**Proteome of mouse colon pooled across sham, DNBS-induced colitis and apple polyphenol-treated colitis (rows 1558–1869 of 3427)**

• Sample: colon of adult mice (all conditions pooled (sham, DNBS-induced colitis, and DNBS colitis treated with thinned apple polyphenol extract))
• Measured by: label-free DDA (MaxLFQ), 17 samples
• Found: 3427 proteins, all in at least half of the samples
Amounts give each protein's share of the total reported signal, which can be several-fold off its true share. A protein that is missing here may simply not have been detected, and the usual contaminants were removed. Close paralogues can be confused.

• Sval1: 43 ppm
• Tradd: 43 ppm
• Nipsnap3b: 43 ppm
• Galnt12: 43 ppm
• Snx1: 43 ppm
• Abcf1: 42 ppm
• Emc1: 42 ppm
• Fkbp11: 42 ppm
• Sgpl1: 42 ppm
• Kras: 42 ppm
• Sntb2: 42 ppm
• Psmd4: 42 ppm
• Vamp3: 42 ppm
• Ctss: 42 ppm
• Sf1: 42 ppm
• Ptgis: 42 ppm
• Ppp3ca: 42 ppm
• Ebp: 42 ppm
• Lyz2: 42 ppm
• Sec11c: 42 ppm
• Tiprl: 41 ppm
• Prpsap1: 41 ppm
• Eif4b: 41 ppm
• Mtdh: 41 ppm
• Rbm14: 41 ppm
• Susd2: 41 ppm
• Erh: 41 ppm
• Snu13: 41 ppm
• Ddx19a: 41 ppm
• Sf3b2: 41 ppm
• Hspa4l: 41 ppm
• Gyg1: 41 ppm
• Hacd3: 41 ppm
• Nup93: 41 ppm
• Grhpr: 41 ppm
• Dpm1: 40 ppm
• Cars1: 40 ppm
• Tjp2: 40 ppm
• Ufc1: 40 ppm
• Sgcd: 40 ppm
• Hcfc1: 40 ppm
• Csrp2: 40 ppm
• Ptp4a2: 40 ppm
• Chst4: 40 ppm
• Coro7: 40 ppm
• Ptpn23: 40 ppm
• Dlg1: 39 ppm
• Src: 39 ppm
• Eps8: 39 ppm
• Kctd12: 39 ppm
• Gmfb: 39 ppm
• Ppp5c: 39 ppm
• Micos13: 39 ppm
• Msra: 39 ppm
• Pygl: 39 ppm
• Ostc: 39 ppm
• Ca4: 39 ppm
• Csde1: 39 ppm
• Scpep1: 39 ppm
• Pglyrp1: 39 ppm
• Tmed4: 39 ppm
• Atp13a1: 39 ppm
• Acadsb: 39 ppm
• Cpd: 39 ppm
• Galm: 39 ppm
• Sec16a: 39 ppm
• Cbx1: 38 ppm
• Preb: 38 ppm
• Ngp: 38 ppm
• Gnaq: 38 ppm
• Bphl: 38 ppm
• Ptprc: 38 ppm
• Gbf1: 38 ppm
• Hexa: 38 ppm
• Arpc5l: 38 ppm
• Mcm2: 38 ppm
• Mcm6: 38 ppm
• Sec11a: 38 ppm
• Cacna2d1: 38 ppm
• Rac2: 38 ppm
• Uqcrh: 38 ppm
• QNG1: 38 ppm
• Emd: 38 ppm
• Casp8: 38 ppm
• Gps1: 38 ppm
• Snx3: 38 ppm
• Col1a2: 37 ppm
• Sbds: 37 ppm
• Clta: 37 ppm
• Syk: 37 ppm
• Igkv6-13: 37 ppm
• Tmem14c: 37 ppm
• F2: 37 ppm
• Pabpc4: 37 ppm
• Fcsk: 37 ppm
• Arl6ip5: 37 ppm
• Cpa3: 37 ppm
• Eloc: 37 ppm
• Twf2: 37 ppm
• Rexo2: 37 ppm
• Vcpip1: 37 ppm
• Ap3m1: 37 ppm
• Nxpe5: 37 ppm
• Nudt21: 37 ppm
• Vcan: 37 ppm
• Prkag1: 37 ppm
• Ist1: 36 ppm
• Ndufa7: 36 ppm
• Efemp1: 36 ppm
• Gstm3: 36 ppm
• Gng12: 36 ppm
• Tcea1: 36 ppm
• Ptgr2: 36 ppm
• Sart3: 36 ppm
• Hm13: 36 ppm
• Mical1: 36 ppm
• Cul1: 36 ppm
• Smarca5: 36 ppm
• Psmb8: 36 ppm
• Mtpn: 36 ppm
• Mpo: 36 ppm
• Nit1: 36 ppm
• Dynlt1: 36 ppm
• Tpp1: 36 ppm
• Rnf213: 36 ppm
• Gna13: 36 ppm
• Khdrbs1: 36 ppm
• Acaca: 36 ppm
• Pycr3: 36 ppm
• Cul3: 35 ppm
• Rep15: 35 ppm
• Klc4: 35 ppm
• Usp4: 35 ppm
• Endod1: 35 ppm
• Enah: 35 ppm
• Hdhd2: 35 ppm
• Zmpste24: 35 ppm
• Eif4h: 35 ppm
• Emilin1: 35 ppm
• Stk24: 35 ppm
• Cox7a2l: 35 ppm
• Cbr3: 35 ppm
• Sun2: 35 ppm
• Ppm1g: 35 ppm
• Dhrs4: 35 ppm
• Thrap3: 35 ppm
• Ilvbl: 35 ppm
• Vtn: 34 ppm
• Ptpn11: 34 ppm
• Fah: 34 ppm
• Fkbp5: 34 ppm
• Llgl2: 34 ppm
• Itih2: 34 ppm
• Acot9/Acot10: 34 ppm
• Farp1: 34 ppm
• Ank3: 34 ppm
• Csnk2b: 34 ppm
• Gimap4: 34 ppm
• Ube2m: 34 ppm
• Pgrmc1: 34 ppm
• Ppm1a: 34 ppm
• Prkaa1: 34 ppm
• H6pd: 34 ppm
• Cryz: 34 ppm
• Fut2: 34 ppm
• Rad23b: 34 ppm
• Magoh/Magohb: 33 ppm
• Lin7c: 33 ppm
• Ldb3: 33 ppm
• Akr1b10: 33 ppm
• Cpox: 33 ppm
• Bcam: 33 ppm
• Acy1: 33 ppm
• Fubp1: 33 ppm
• Ppp6c: 33 ppm
• Ddah1: 33 ppm
• Cpq: 33 ppm
• Cpne1: 33 ppm
• Smarcc2: 33 ppm
• Map6: 33 ppm
• Dcps: 33 ppm
• Ubap2l: 33 ppm
• Tmt1b: 33 ppm
• Tmem214: 33 ppm
• Ttll12: 33 ppm
• Tsfm: 33 ppm
• Pmpca: 33 ppm
• Ilf3: 33 ppm
• Tm9sf1: 33 ppm
• Plaa: 32 ppm
• Luc7l2: 32 ppm
• Atp6v0c: 32 ppm
• Myh10: 32 ppm
• Casp3: 32 ppm
• Timm44: 32 ppm
• Myl12a: 32 ppm
• Ykt6: 32 ppm
• Ube2k: 32 ppm
• Spon1: 32 ppm
• Ctsc: 32 ppm
• Fblim1: 32 ppm
• Fermt3: 32 ppm
• Mccc2: 32 ppm
• M6pr: 32 ppm
• Nup155: 32 ppm
• Mccc1: 31 ppm
• Acsl3: 31 ppm
• Atp5if1: 31 ppm
• Ago2: 31 ppm
• Entpd1: 31 ppm
• Serpinb9: 31 ppm
• Cops8: 31 ppm
• Cspg4: 31 ppm
• Acad8: 31 ppm
• Septin8: 31 ppm
• Uchl5: 31 ppm
• Phpt1: 31 ppm
• Skic8: 31 ppm
• Scarb2: 31 ppm
• Nucb2: 31 ppm
• Cbr2: 31 ppm
• Cma1: 31 ppm
• Mcm4: 31 ppm
• Csk: 31 ppm
• Mtx2: 31 ppm
• Dkc1: 31 ppm
• S100a16: 31 ppm
• Rab21: 31 ppm
• Nrdc: 31 ppm
• Psme3: 31 ppm
• Celf1: 31 ppm
• Eml4: 31 ppm
• Snap23: 31 ppm
• Glipr2: 30 ppm
• Eif3j1: 30 ppm
• Ifi35: 30 ppm
• Cd44: 30 ppm
• Ppme1: 30 ppm
• Cops6: 30 ppm
• Ddc: 30 ppm
• Coasy: 30 ppm
• Galnt6: 30 ppm
• Glb1: 30 ppm
• Fut8: 30 ppm
• Suox: 30 ppm
• Mzb1: 30 ppm
• A1bg: 30 ppm
• Nup205: 30 ppm
• Timm50: 30 ppm
• Ppt1: 30 ppm
• Ehhadh: 30 ppm
• Cgn: 30 ppm
• Tuba1a: 30 ppm
• Golga3: 30 ppm
• Vps13c: 30 ppm
• Ccar1: 30 ppm
• Dynlrb1: 30 ppm
• Ifitm3: 30 ppm
• Crocc: 30 ppm
• Rcn3: 30 ppm
• Myo5c: 30 ppm
• Naprt: 30 ppm
• Fkbp3: 30 ppm
• Map3k20: 29 ppm
• Slk: 29 ppm
• Sypl1: 29 ppm
• Tnpo3: 29 ppm
• Vapb: 29 ppm
• Tapbp: 29 ppm
• Bag6: 29 ppm
• Wasf2: 29 ppm
• Prkca: 29 ppm
• Mgll: 29 ppm
• Apoh: 29 ppm
• Arfgef1: 29 ppm
• Alcam: 29 ppm
• Selenop: 29 ppm
• Abi1: 29 ppm
• Clu: 29 ppm
• Esrp1: 29 ppm
• Micos10: 29 ppm
• Grem1: 29 ppm
• Memo1: 29 ppm
• Insl5: 29 ppm
• Mtx1: 29 ppm
• Myo1e: 29 ppm
• Emc2: 29 ppm
• Pdcd10: 29 ppm
• Dysf: 28 ppm
• Ddx3y: 28 ppm
• Tjp1: 28 ppm
• Abhd11: 28 ppm
• Gcdh: 28 ppm
• Hagh: 28 ppm
• Tmx1: 28 ppm
• Hectd3: 28 ppm
• Ckap5: 28 ppm
• Ciapin1: 28 ppm
• Abcc3: 28 ppm
• Cdh13: 28 ppm
• Ap1s1: 28 ppm
• Txndc12: 28 ppm
• Uchl3: 28 ppm
• Chordc1: 28 ppm
• Ktn1: 28 ppm
• Dynll1: 28 ppm
• Psap: 28 ppm
• Vps26a: 28 ppm
• Slfn9: 28 ppm
• Cnot1: 28 ppm
• Fbln2: 28 ppm
• Alg5: 28 ppm